## Extended synaptotagmin-like protein 1b (esyt1b), Danio rerio

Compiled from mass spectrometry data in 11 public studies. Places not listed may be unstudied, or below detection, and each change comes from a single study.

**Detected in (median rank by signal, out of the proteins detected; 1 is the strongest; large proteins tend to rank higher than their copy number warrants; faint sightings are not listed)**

PAC2 cells: rank 210 of 6400 (1 study)
ventricle: rank 290 of 5000 (1 study)
atrium: rank 340 of 5300 (1 study)
heart: rank 240 of 1200 (1 study)
larval trunk: rank 1000 of 5700 (1 study)
heart ventricle: rank 300 of 440 (1 study)
sperm: rank 1100 of 4700 (1 study)
gastrointestinal tract: rank 1000 of 1700 (1 study)
eye: rank 1600 of 2700 (1 study)
larva: rank 3200 of 6000 (1 study)
embryo: rank 5100 of 7700 (1 study)

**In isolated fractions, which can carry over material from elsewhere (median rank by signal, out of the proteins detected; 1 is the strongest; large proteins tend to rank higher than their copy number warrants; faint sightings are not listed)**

skeletal muscle, mitochondria: rank 150 of 1100 (1 study)

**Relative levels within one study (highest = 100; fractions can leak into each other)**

fractions of heart ventricle: decellularized extracellular matrix 100, half-decellularized extracellular matrix 90, whole 23

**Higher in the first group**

zebrafish PAC2 embryonic cell line cultured cells; day 28 (late stationary phase) vs day 4 (early exponential phase): 2.4× (n=3)
zebrafish PAC2 embryonic cell line cultured cells; day 18 (early stationary phase) vs day 7 (mid-exponential phase): 2.5× (n=3)

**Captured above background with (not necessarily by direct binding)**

ventricles of adult zebrafish hearts; fully decellularized vs native whole ventricles: 4.3× (n=3)
ventricles of adult zebrafish hearts; half-decellularized vs native whole ventricles: 4.1× (n=3)